Proteins of black tiger prawn (Penaeus monodon) muscle

Deshelled muscle from raw black tiger prawns was extracted in SDS buffer and analysed by label-free shotgun proteomics. The study aimed to profile food allergens, so well-known prawn allergens such as tropomyosin, arginine kinase, myosin light chain, sarcoplasmic calcium-binding protein, troponins and hemocyanin are of particular interest. Proteins were identified against a Penaeus sequence database that is dominated by white leg prawn entries.

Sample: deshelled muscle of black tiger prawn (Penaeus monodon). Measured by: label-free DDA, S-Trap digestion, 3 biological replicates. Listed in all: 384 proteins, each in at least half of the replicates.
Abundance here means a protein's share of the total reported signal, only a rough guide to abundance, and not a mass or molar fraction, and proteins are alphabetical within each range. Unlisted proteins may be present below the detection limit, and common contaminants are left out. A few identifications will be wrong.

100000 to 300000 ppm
C7M84_015887 (Actin T2) [A0A3R7M3C0].

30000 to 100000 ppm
AK (Arginine kinase) [C7E3T4]; C7A639 (Sarcoplasmic calcium-binding protein, alpha chain); C7M84_004824 (Myosin light chain 2) [A0A3R7PTG0]; C7M84_012602 (Actin 2) [A0A3R7PK58]; C7M84_015895 (Actin T2) [A0A3R7PBR0]; D4P8F7 (Myosin light chain); MYH1 (Myosin heavy chain type 1) [K4Q111]; MYH2 (Myosin heavy chain type 2) [K4Q2S1]; Q3Y8M6 (Tropomyosin Pen a 1.0102).

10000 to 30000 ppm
A0A6G7BMU1 (Glyceraldehyde-3-phosphate dehydrogenase); ALD (Fructose-bisphosphate aldolase) [A0A4Y5R070]; C7M84_002269 (Glyceraldehyde-3-phosphate dehydrogenase) [A0A3R7PW84]; C7M84_006496 (Actin 2) [A0A423TES4]; C7M84_009278 (Actin 1) [A0A3R7P0W1]; C7M84_010628 (Sarcoplasmic calcium-binding protein variant a) [A0A3R7NZC3]; C7M84_013542 (Myosin regulatory light chain 2) [B7SNI3]; C7M84_015899 (Actin T2) [A0A423SPL1]; C7M84_019932 (Myosin heavy chain type 1) [A0A423SDE1]; O96656 (Enolase); pm-scp (Sarcoplasmic calcium-binding protein) [H7CHW2].

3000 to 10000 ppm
A0A068FCL9 (Fructose-bisphosphate aldolase); C7M84_001187 (Troponin I) [A0A3R7MLK9]; C7M84_006921 (Paramyosin) [A0A3R7QCP1]; C7M84_008946 (Myosin heavy chain type 1) [A0A423T857]; C7M84_009022 (Alpha-actinin, sarcomeric) [A0A3R7SS49]; C7M84_012591 (Actin 1) [A0A2H4V3F4]; C7M84_013701 (Paramyosin) [A0A3R7NVY6]; C7M84_015491 (Putative troponin T, skeletal muscle isoform X3) [A0A423SQN7]; C7M84_018731 (Hemocyanin V4) [A0A3R7PYC3]; C7M84_018733 (Hemocyanin subunit L2) [A0A423SGU8]; C7M84_022098 (Troponin C) [A0A423U7N4]; C7M84_022212 (Pyruvate kinase) [A0A423U7J5]; C7M84_023278 (Hemocyanin) [X2KWE4]; C7M84_023887 (Alpha-1,4 glucan phosphorylase) [A0A423U2L6]; D2SR43 (Troponin I); HcVn (Hemocyanin) [G1AP69]; MYHa (Myosin heavy chain type a) [F8WR03]; MYHb (Myosin heavy chain type b) [F8WR04]; U5HSJ7 (Calcium-transporting ATPase).

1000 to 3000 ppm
A0A5P9NZE5 (Phosphoglycerate kinase); B0L612 (Hemocyanin subunit Y); C7M84_003046 (Actin 1) [A0A2H4V3E4]; C7M84_004825 (Putative alpha-actinin, sarcomeric isoform X2) [A0A423TJG5]; C7M84_005059 (Calcium-transporting ATPase) [A0A423TIS4]; C7M84_005723 (Muscle LIM protein Mlp84B) [A0A3R7QRP4]; C7M84_005724 (Muscle LIM protein Mlp84B) [A0A423TH89]; C7M84_008818 (Sarcoplasmic calcium-binding protein, beta chain) [A0A423T8H7]; C7M84_009914 (Projectin) [A0A423T5F8]; C7M84_013057 (Phosphoglycerate mutase) [A0A3R7LY50]; C7M84_014348 (Adenylate kinase) [A0A3R7LZL7]; C7M84_015523 (Troponin C) [A0A3R7QG92]; C7M84_019934 (Paramyosin) [A0A423SDH1]; C7M84_021889 (Putative filamin-A isoform X4) [A0A3R7Q393]; C7M84_022415 (Ubiquitin-ribosomal protein eL40 fusion protein) [A0A076NBT3]; C7M84_023195 (Myosin heavy chain type 1) [A0A423U4K1]; C7M84_023547 (SHSP domain-containing protein) [A0A3R7PUW0].
HC (Hemocyanin) [S5ZHH2]; L-LDH (L-lactate dehydrogenase) [I1VSB4]; MjGP (Alpha-1,4 glucan phosphorylase) [E2S085]; TIM (Triosephosphate isomerase) [K0E682].

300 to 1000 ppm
A0A059TGC6 (Hemocyanin subunit L1); A0A173GPI6 (Peptidyl-prolyl cis-trans isomerase); A0A2H4V3E3 (Fast-type skeletal muscle actin 3); A0A423U5W2 (ATP synthase subunit beta); A0PGI9 (Farnesoic acid O-methyltransferase); A4ZHQ9 (Eukaryotic translation initiation factor 5A); B1N8Y0 (Elongation factor 2); C7M84_000361 (14-3-3 protein zeta) [A0A423TWV0]; C7M84_004847 (Reticulon-like protein) [A0A3R7M9D9]; C7M84_005860 (Uncharacterized protein) [A0A3R7PLC4].
C7M84_006328 (Titin) [A0A423TF99]; C7M84_007701 (phosphoglucomutase (alpha-D-glucose-1,6-bisphosphate-dependent)) [A0A3R7ST37]; C7M84_008329 (Glycogen debranching enzyme) [A0A3R7QAY0]; C7M84_009545 (Calx-beta domain-containing protein) [A0A3R7PHL7]; C7M84_009909 (Projectin) [A0A3R7SRE5]; C7M84_009913 (Projectin) [A0A423T5T3]; C7M84_009915 (Projectin) [A0A423T5K0]; C7M84_011250 (Beta-1,3-glucan binding protein) [A0A423T1V1]; C7M84_011588 (6-phosphofructokinase) [A0A423T0V9]; C7M84_011589 (6-phosphofructokinase) [A0A423T180].
C7M84_012532 (Putative ryanodine receptor 44F isoform X4) [A0A423U9Z0]; C7M84_012590 (Actin 1) [A0A2H4V3D5]; C7M84_013119 (Paramyosin) [A0A3R7SNQ8]; C7M84_013239 (Na(+)/K(+)-exchanging ATPase) [A0A423SWH3]; C7M84_013699 (Paramyosin) [A0A423SVB5]; C7M84_014596 (glutathione transferase) [A0A3R7SMK3]; C7M84_014703 (Uncharacterized protein) [A0A3R7LZ71]; C7M84_015341 (Muscle M-line assembly protein unc-89) [A0A423SR14]; C7M84_015894 (Actin T2) [A0A3R7QFV3]; C7M84_015900 (Actin T2) [A0A2H4V3G1].
C7M84_016128 (I-connectin) [A0A423SNX9]; C7M84_016129 (I-connectin) [A0A3R7NSY1]; C7M84_016420 (Glucose-6-phosphate isomerase) [A0A423SN06]; C7M84_016427 (Glycerol-3-phosphate dehydrogenase) [A0A3R7PAZ3]; C7M84_017359 (Sex-regulated protein janus-A) [A0A3R7PFF9]; C7M84_017485 (Uncharacterized protein) [A0A423SK95]; C7M84_018384 (Aquaporin) [A0A3R7PEU6]; C7M84_018735 (Hemocyanin subunit L3) [A0A423SGT1]; C7M84_022099 (Troponin C) [A0A3R7Q302]; C7M84_022691 (Mitochondrial cytochrome c oxidase subunit VIa) [A0A0A0RA95].
C7M84_023934 (Calphotin) [A0A423U2N3]; C7M84_024696 (Muscle M-line assembly protein unc-89) [A0A423U095]; C7M84_024891 (Paramyosin) [A0A423TZR4]; C7M84_024960 (LIM domain-binding protein 3) [A0A3R7SYN0]; DJ-1 (DJ-1 protein) [A0A0A7HPN7]; EF1A (Elongation factor 1-alpha) [E3T0W9]; Hsp21 (Heat shock protein) [R9WHR7]; LVANT2 (ADP/ATP translocase) [G1FEX1]; P83865 (Histone H4); Q9U572 (Hemolymph clottable protein).

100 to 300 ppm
A0A0A7D6G0 (Beta-1,3-glucan binding protein); A0A3R7SKF0 (Translationally-controlled tumor protein homolog); AQP1 (Aquaporin 1) [I6M1A3]; B9VR33 (Hemocyanin); C7M84_003126 (Uncharacterized protein) [A0A423TNZ4]; C7M84_003146 (Putative tropomodulin isoform X2) [A0A423TNY6]; C7M84_003447 (Hemocyanin) [A0A3R7N5I8]; C7M84_004058 (Sodium/calcium exchanger) [A0A423TLI4]; C7M84_004179 (Putative neural cell adhesion molecule 1) [A0A3R7QFI5]; C7M84_004204 (Voltage-dependent anion-selective channel) [A0A423TL51]; C7M84_004218 (Putative F-box/LRR-repeat protein 7 isoform X3) [A0A423TL36]; C7M84_004819 (Adenylyl cyclase-associated protein) [A0A3R7PMB6]; C7M84_005129 (ATP synthase subunit alpha) [A0A423TIL1]; C7M84_005288 (Heat shock protein 83) [A0A423TIC0]; C7M84_006900 (Uncharacterized protein) [A0A423TDP7]; C7M84_007328 (Uncharacterized protein) [A0A423TCL6]; C7M84_007801 (Nucleoside diphosphate kinase) [A0A423TB87].
C7M84_008331 (Uncharacterized protein) [A0A3R7QAY8]; C7M84_008334 (Neuroblast differentiation-associated protein AHNAK) [A0A423T9X4]; C7M84_008336 (Glycogen debranching enzyme) [A0A423T9T8]; C7M84_008666 (Uncharacterized protein) [A0A3R7MYS0]; C7M84_008696 (Putative histidine triad nucleotide-binding protein 2, mitochondrial-like) [A0A3R7MYQ8]; C7M84_008844 (Four and a half LIM domains protein 2) [A0A3R7P1C7]; C7M84_008948 (Paramyosin) [A0A423T881]; C7M84_009023 (Uncharacterized protein) [A0A3R7M5J9]; C7M84_009024 (VWFD domain-containing protein) [A0A3R7MYA0]; C7M84_009025 (Vitellogenin domain-containing protein) [A0A3R7QMW3]; C7M84_009026 (Beta-1,3-glucan-binding protein) [A0A3R7PI18]; C7M84_009642 (Ankyrin-2-like) [A0A423T6A9]; C7M84_009911 (Projectin) [A0A3R7M4M5]; C7M84_010148 (S-phase kinase-associated protein 1) [A0A423T4X7]; C7M84_010512 (Profilin) [A0A3R7MA32]; C7M84_011321 (Gelsolin) [A0A3R7MUZ7]; C7M84_012313 (Titin) [A0A423SZ32].
C7M84_012531 (Ryanodine receptor) [A0A423U9Z8]; C7M84_012535 (Ryanodine receptor) [A0A3R7NF48]; C7M84_012813 (Histone H2A) [A0A423SY25]; C7M84_012833 (Histone H2B) [P83863]; C7M84_012995 (Heat shock protein 70) [A0A423SX77]; C7M84_013121 (Paramyosin) [A0A423SWT0]; C7M84_013306 (Putative sarcalumenin) [A0A3R7PEL2]; C7M84_013384 (Tubulin beta chain) [A0A3R7MS58]; C7M84_013705 (Myosin heavy chain type b) [A0A3R7Q491]; C7M84_014722 (Cofilin/actin-depolymerizing factor) [A0A3R7Q305]; C7M84_014794 (Putative Neuroglian) [A0A423SSF4]; C7M84_014802 (10-formyltetrahydrofolate dehydrogenase) [A0A3R7PD39]; C7M84_015495 (Actin 1) [A0A3R7LYA4]; C7M84_015734 (Putative trimeric intracellular cation channel type A) [A0A3R7LWC0]; C7M84_016116 (Myosin heavy chain kinase D) [A0A3R7SLH5]; C7M84_016142 (Putative Ca2+ sensor) [A0A423SNS5]; C7M84_016268 (Hemolymph clottable protein) [A0A423SNE1].
C7M84_017128 (Talin-1) [A0A423SL60]; C7M84_017486 (Uncharacterized protein) [A0A423SK60]; C7M84_019866 (Heat shock protein 21) [A0A3R7NN04]; C7M84_020297 (Malate dehydrogenase, cytoplasmic) [A0A3R7LXH7]; C7M84_020692 (Thioredoxin domain-containing protein) [A0A423U8Z5]; C7M84_021395 (Fructose-1,6-bisphosphatase isozyme 2) [A0A3R7P4D7]; C7M84_021457 (Tubulin alpha chain) [A0A423U8M4]; C7M84_023198 (Paramyosin) [A0A423U4K8]; C7M84_023456 (Isocitrate dehydrogenase) [A0A3R7SZS6]; C7M84_024613 (Zinc finger protein) [A0A3R7QL07]; C7M84_024769 (I-connectin) [A0A3R7QKU8]; C7M84_024890 (Paramyosin) [A0A423TZR1]; D2CGA8 (Tetraspanin); I6YF21 (Glucan pattern-recognition lipoprotein); inx (Cytoplasmic-type actin 3) [A0A2H4V3C6]; K7WDK6 (Troponin I); P81182 (Beta-1,3-glucan-binding protein).
PLPPm2 (Plasmolipin isoform 2) [J7H5H7]; tub (Tubulin beta chain) [A0A3S5HJG4].

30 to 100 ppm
A0A0S1S9S6 (Ubiquitin carboxyl-terminal hydrolase); ATP3 (ATP synthase subunit gamma) [J9Q3M3]; B0L611 (Hemocyanin subunit L); B5KMA2 (Clottable protein 2); C7M84_000193 (ES1-like protein, mitochondrial) [A0A423TX84]; C7M84_000356 (S10e ribosomal protein) [A0A423TWT2]; C7M84_001091 (Oligomycin sensitivity conferral protein) [A0A3R7QVW0]; C7M84_001356 (peptide-methionine (S)-S-oxide reductase) [A0A423TTY1]; C7M84_001727 (Putative junctophilin-3-like) [A0A423TSY0]; C7M84_002614 (Rab GDP dissociation inhibitor) [A0A3R7N6N6]; C7M84_002668 (Laminin subunit alpha) [A0A423TQC0]; C7M84_002897 (vesicle-fusing ATPase) [A0A423TPP0]; C7M84_003491 (G protein beta 1 subunit) [A0A3R7QTK5]; C7M84_003730 (Crustacean calcium-binding protein 23) [A0A3R7QTG8]; C7M84_003823 (Protein-L-isoaspartate(D-aspartate) O-methyltransferase) [A0A3R7MBQ4]; C7M84_004512 (VAMP-associated protein) [A0A423TKA1]; C7M84_004580 (Transforming growth factor-beta-induced protein ig-h3) [A0A3R7MHP7]; C7M84_005519 (Lactoylglutathione lyase) [A0A423THJ4]; C7M84_006133 (Trehalose-6-phosphate synthase) [A0A423TFS5]; C7M84_006569 (Inorganic pyrophosphatase) [A0A3R7PKM8]; C7M84_006588 (Paramyosin) [A0A3R7QD31]; C7M84_007014 (Small ribosomal subunit protein uS2) [A0A423TDL6]; C7M84_007107 (MYND-type domain-containing protein) [A0A3R7PK09]; C7M84_007144 (UBC core domain-containing protein) [A0A3R7ML74]; C7M84_007256 (Putative hemicentin-1 isoform X2) [A0A3R7MML6]; C7M84_007357 (Ribosomal protein L11) [A0A423UAP1]; C7M84_007448 (Activation factor subunit spp27) [A0A423TC50]; C7M84_007646 (Laminin subunit beta-1) [A0A423TBN1]; C7M84_008017 (Phosphate carrier protein, mitochondrial) [A0A3R7MZV2].
C7M84_008122 (40S ribosomal protein S4) [A0A3R7MZN0]; C7M84_008333 (Neuroblast differentiation-associated protein AHNAK) [A0A423T9R6]; C7M84_008406 (Phosphorylase b kinase regulatory subunit) [A0A423T9S2]; C7M84_008757 (Sodium potassium-transporting ATPase subunit beta) [A0A3R7M5U5]; C7M84_008895 (UTP--glucose-1-phosphate uridylyltransferase) [A0A3R7MTP4]; C7M84_008936 (Phosphorylase b kinase regulatory subunit) [A0A423T8A3]; C7M84_009136 (aconitate hydratase) [A0A423UAG5]; C7M84_009276 (Skeletal muscle actin 6) [A0A423T7C2]; C7M84_009419 (Mitochondrial ATP synthase F chain) [A0A423T6N8]; C7M84_009443 (protein-glutamine gamma-glutamyltransferase) [A0A423T6S9]; C7M84_009706 (Malate dehydrogenase) [A0A423T5Y1]; C7M84_010014 (isocitrate dehydrogenase (NADP(+))) [A0A3R7M382]; C7M84_010513 (Eukaryotic initiation factor 4A) [A0A423T420]; C7M84_010623 (Actin-related protein 2) [A0A423T3P0]; C7M84_010897 (Aspartate aminotransferase) [A0A3R7MVJ7]; C7M84_011240 (Tubulin alpha chain) [A0A3R7M1P4]; C7M84_011247 (Beta-1,3-glucan-binding protein) [A0A3R7M1N6]; C7M84_011251 (Beta-1,3-glucan-binding protein) [A0A423T231]; C7M84_011383 (Melanization interactin protein) [A0A3R7MUX2]; C7M84_011876 (Coronin) [A0A423T0V7]; C7M84_012048 (Laminin subunit gamma-1) [A0A3R7NXU5]; C7M84_012533 (Putative ryanodine receptor 44F isoform X1) [A0A3R7T1F9]; C7M84_012534 (Ryanodine receptor) [A0A3R7MMB5]; C7M84_012582 (Actin 1) [A0A3R7QJ70]; C7M84_012693 (Citrate synthase) [A0A423SYM7]; C7M84_012927 (Intracellular fatty acid binding protein) [E2IH93]; C7M84_013113 (Small ribosomal subunit protein eS17) [A0A423SX22]; C7M84_013527 (Phosphorylase b kinase regulatory subunit) [A0A3R7QP64]; C7M84_014431 (Hcy-binding domain-containing protein) [A0A3R7M573].
C7M84_014858 (GMP reductase) [A0A423SS90]; C7M84_015015 (ribonuclease H) [A0A423U9M1]; C7M84_016131 (Putative titin isoform X4) [A0A423SNU7]; C7M84_016210 (Hemocyanin) [A0A3R7Q123]; C7M84_016369 (Elongation factor 1-beta) [A0A3R7Q0U5]; C7M84_016800 (Putative malate dehydrogenase, cytoplasmic isoform X2) [A0A423SLW8]; C7M84_018086 (Uncharacterized protein) [A0A3R7QDD8]; C7M84_018530 (T-complex protein 1 subunit beta) [A0A423SHB5]; C7M84_018725 (Hemocyanin) [A0A3R7P7W3]; C7M84_018829 (F-actin-capping protein subunit alpha) [A0A3R7QCH9]; C7M84_018870 (Spectrin alpha chain) [A0A3R7LUE4]; C7M84_019115 (40S ribosomal protein S3) [A0A423SFL3]; C7M84_019197 (Transcription factor BTF3) [A0A3R7LS46]; C7M84_019475 (Crustacyanin subunit A) [A0A423SEP5]; C7M84_019845 (Heat shock protein 21) [A0A423SDM2]; C7M84_020412 (Nascent polypeptide-associated complex alpha) [A0A3R7LXD0]; C7M84_020723 (Tubulin beta-2 chain) [A0A3R7MGX0]; C7M84_020799 (Ribosomal protein S24) [A0A423SB40]; C7M84_020853 (Annexin) [A0A3R7QA34]; C7M84_021317 (Nidogen-2) [A0A423S9W3]; C7M84_021515 (glutathione transferase) [A0A3R7PVQ7]; C7M84_022165 (Putative serine proteinase inhibitor) [A0A3R7QNE7]; C7M84_022653 (60S acidic ribosomal protein P0) [A0A3R7T0I1]; C7M84_022687 (Elongation factor 1-gamma) [A0A3R7NDA8]; C7M84_023450 (Large ribosomal subunit protein uL18) [A0A3R7MQM8]; C7M84_023455 (NAD(P) transhydrogenase, mitochondrial) [A0A3R7QM12]; C7M84_023507 (Aspartate aminotransferase) [A0A423U3M3]; C7M84_024465 (Failed axon connections) [A0A3R7SYW9]; C7M84_024958 (Putative PDZ and LIM domain protein Zasp) [A0A423TZI4].
C7M84_025357 (Putative mediator of RNA polymerase II transcription subunit 26) [A0A3R7SYI9]; CaM (Calmodulin A) [G0YVG1]; COII (Cytochrome c oxidase subunit 2) [Q9MGD8]; GDH (glutamate dehydrogenase) [A0A060CUS8]; hsp90 (Heat shock protein 83) [C3VC58]; MnSOD2 (superoxide dismutase) [Q27YV0]; P51545 (Arginine kinase); RACK1 (Small ribosomal subunit protein RACK1) [C1I1Z6]; RPS3a (Small ribosomal subunit protein eS1) [F8TCS5]; UbcH5b (E2 ubiquitin-conjugating enzyme) [Q006M8].

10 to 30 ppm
A0A3R7QAI3 (Small ribosomal subunit protein uS15); A0A6G7BMS6 (Cold shock Y-box protein); ACBP (Acyl-CoA-binding protein) [A0A4Y5QZV1]; Arf1 (ADP-ribosylation factor) [D5I1P3]; C7M84_000084 (Large ribosomal subunit protein uL11) [A0A423TXI0]; C7M84_000500 (Succinate--CoA ligase) [A0A3R7SY44]; C7M84_000623 (Large ribosomal subunit protein eL24) [A0A423TW06]; C7M84_001387 (Heat shock protein 21) [A0A423TTX7]; C7M84_001546 (Small ribosomal subunit protein uS5) [A0A423TTE3]; C7M84_001800 (Glycogen [starch] synthase) [A0A423TSU1]; C7M84_002070 (Potassium channel) [A0A3R7N7D2]; C7M84_002158 (S-formylglutathione hydrolase) [A0A3R7QHJ7]; C7M84_002812 (T-complex protein 1 subunit zeta) [A0A423TPV2]; C7M84_003874 (Large ribosomal subunit protein uL14) [A0A423TLX9]; C7M84_003947 (Small ribosomal subunit protein eS6) [A0A3R7N4Z8].
C7M84_004987 (T-complex protein 1 subunit gamma) [A0A3R7MH58]; C7M84_005123 (Cdc42 homolog) [A0A423TIL7]; C7M84_005178 (aldehyde dehydrogenase (NAD(+))) [A0A3R7PT34]; C7M84_005615 (Receptor-type tyrosine-protein phosphatase kappa) [A0A423THA1]; C7M84_005747 (small monomeric GTPase) [A0A3R7QRM9]; C7M84_006418 (Endoplasmic reticulum transmembrane protein) [A0A423TF23]; C7M84_006669 (Mitochondrial-processing peptidase subunit beta) [A0A3R7STU0]; C7M84_007425 (60S ribosomal protein L13) [A0A423UAM6]; C7M84_008469 (Protein phosphatase 1B) [A0A423T9I1]; C7M84_008570 (Hydroxyacyl-coenzyme A dehydrogenase, mitochondrial) [A0A3R7QAN5]; C7M84_008582 (Proteasome subunit alpha type) [A0A423T969]; C7M84_008603 (RRM domain-containing protein) [A0A3R7SSF9]; C7M84_008761 (T-complex protein 1 subunit eta) [A0A3R7QAG0]; C7M84_009155 (Putative CD81 protein) [A0A423T7P8]; C7M84_009361 (Putative glycine receptor subunit alpha-2-like) [A0A3R7M563].
C7M84_009489 (Proteasome subunit alpha type) [A0A3R7PNG1]; C7M84_010822 (Protein stum) [A0A423T3Q1]; C7M84_011268 (Nucleosome assembly protein 1-like 4) [A0A423T1L6]; C7M84_011963 (Putative laminin A chain) [A0A423T016]; C7M84_013055 (Bip) [A0A3R7PER1]; C7M84_013801 (Putative obg-like ATPase 1 isoform X5) [A0A423SV48]; C7M84_015318 (Elongation factor 1-delta protein) [A0A3R7LWV0]; C7M84_015669 (Calpain M) [A0A423SQ82]; C7M84_016007 (Calponin-homology (CH) domain-containing protein) [A0A3R7LXR0]; C7M84_016261 (T-complex protein 1 subunit delta) [A0A423SNI6]; C7M84_016709 (UV excision repair protein RAD23) [A0A423SMA6]; C7M84_016767 (Protein phosphatase PP2A regulatory subunit A) [A0A3R7PWZ9]; C7M84_016797 (Proteasome subunit alpha type) [A0A423SM29]; C7M84_017239 (Putative histone H1.0-B-like) [A0A423SKZ9]; C7M84_017290 (Proteasome subunit beta) [A0A3R7SKK1].
C7M84_018283 (TATA-binding protein interacting (TIP20) domain-containing protein) [A0A423SHU4]; C7M84_018665 (Ribosomal protein) [A0A3R7PEP7]; C7M84_019781 (Putative 26S protease regulatory subunit 10B) [A0A423SDT6]; C7M84_020534 (acetyl-CoA C-acetyltransferase) [A0A3R7LQH2]; C7M84_020923 (T-complex protein 1 subunit epsilon) [A0A3R7P4W6]; C7M84_021326 (Zasp-like motif domain-containing protein) [A0A3R7PWP5]; C7M84_021500 (Ribosomal protein S19) [A0A423S9H1]; C7M84_021832 (40S ribosomal protein S8) [A0A3R7Q994]; C7M84_022004 (Large ribosomal subunit protein eL33) [A0A423U7W8]; C7M84_022082 (Calpain B) [A0A3R7NE38]; C7M84_022108 (E1 ubiquitin-activating enzyme) [A0A423U7J2]; C7M84_022329 (Elongin-C) [A0A3R7NDT7]; C7M84_022333 (Ribosomal protein L3) [A0A3R7PW55]; C7M84_023228 (F-actin-capping protein subunit beta) [A0A3R7MIL4]; C7M84_023241 (Neurofilament heavy polypeptide) [A0A3R7T009].
C7M84_023744 (Small ribosomal subunit protein uS7 domain-containing protein) [A0A423U2Y2]; C7M84_023786 (Methenyltetrahydrofolate synthase domain-containing protein) [A0A3R7Q0U0]; C7M84_023806 (Large ribosomal subunit protein uL4 C-terminal domain-containing protein) [A0A3R7SZH4]; C7M84_023821 (Peptidyl-prolyl cis-trans isomerase) [A0A3R7NBX4]; C7M84_024316 (GDNF/GAS1 domain-containing protein) [A0A423U1G1]; C7M84_024577 (Multifunctional fusion protein) [A0A3Q9QX36]; C7M84_024728 (Spectrin beta chain) [A0A423U089]; C7M84_024918 (Ribosome maturation protein SBDS) [A0A3R7QXH6]; GST (Delta-class glutathione S-transferase) [A0A6B7KV75]; I6ZAC4 (C-type lectin-like protein); M1F1J5 (Cytosolic prostaglandin E synthase); M4GJ40 (Crustacyanin A); MnSOD (superoxide dismutase) [Q3ZMH6]; rab7 (Rab7) [Q00P14]; ran (GTP-binding nuclear protein) [Q4JHA0].
Rho (Rho) [A0A3R7QNM6].

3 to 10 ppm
C7M84_000113 (Histone H1) [A0A3R7PSD9]; C7M84_002199 (Heat shock protein) [A0A3R7MCL9]; C7M84_002318 (Glucosamine-6-phosphate isomerase) [A0A423TR93]; C7M84_004437 (Trifunctional enzyme subunit alpha, mitochondrial) [A0A3R7R0F8]; C7M84_004579 (FAS1 domain-containing protein) [A0A3R7P6G3]; C7M84_005268 (Putative basement membrane-specific heparan sulfate proteoglycan core protein isoform X11) [A0A3R7SUV3]; C7M84_005505 (Large ribosomal subunit protein uL22) [A0A423THI6]; C7M84_005801 (Putative cytochrome b-c1 complex subunit 2, mitochondrial) [A0A3R7MMN9]; C7M84_009144 (Electron transfer flavoprotein subunit alpha) [A0A3R7QMR5]; C7M84_009761 (Malic enzyme) [A0A423T5V2]; C7M84_010250 (Proteasome subunit beta) [A0A3R7NZW3]; C7M84_012253 (Uncharacterized protein) [A0A423SZE7].
C7M84_014210 (Putative cytosolic non-specific dipeptidase) [A0A3R7PII9]; C7M84_014235 (Putative myoferlin-like isoform X18) [A0A3R7LY39]; C7M84_015046 (Alpha-aminoadipic semialdehyde synthase, mitochondrial) [A0A3R7MPP7]; C7M84_016573 (Moesin/ezrin/radixin homolog 1) [A0A3R7PAT7]; C7M84_016727 (RRM domain-containing protein) [A0A3R7PAJ9]; C7M84_016871 (ATP citrate synthase) [A0A3R7PAD7]; C7M84_018999 (Dual specificity protein phosphatase) [A0A3R7NPA3]; C7M84_019258 (GTP binding protein alpha subunit Go) [A0A423SF76]; C7M84_019459 (Crustacyanin subunit C) [A0A423SEP0]; C7M84_020511 (Putative glutamyl-tRNA synthetase, cytoplasmic) [A0A3R7P5C3]; C7M84_020785 (SHSP domain-containing protein) [A0A3R7QA51]; C7M84_021821 (Putative calcium-binding mitochondrial carrier protein Aralar1 isoform X2) [A0A3R7NK42].
C7M84_022126 (non-specific serine/threonine protein kinase) [A0A3R7PWA8]; C7M84_023302 (Putative myosin heavy chain, non-muscle-like) [A0A3R7MQU7]; C7M84_023390 (Importin subunit alpha) [A0A3R7MIF0]; Sxl (Protein alan shepard) [A0A2U7QXU0].

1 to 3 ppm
C7M84_003956 (26S proteasome non-ATPase regulatory subunit 1) [A0A423UB28]; C7M84_013305 (Hsc70-interacting protein) [A0A423SW82].

Contractile proteins (actin, myosin heavy and light chains, tropomyosin, paramyosin, troponins) and glycolytic enzymes dominate, together with arginine kinase, the phosphagen kinase that buffers ATP in invertebrate muscle. Hemocyanin comes from the hemolymph that perfuses the tissue. Many identifications map to white leg prawn reference sequences, so names reflect the closest database ortholog rather than a Penaeus monodon entry.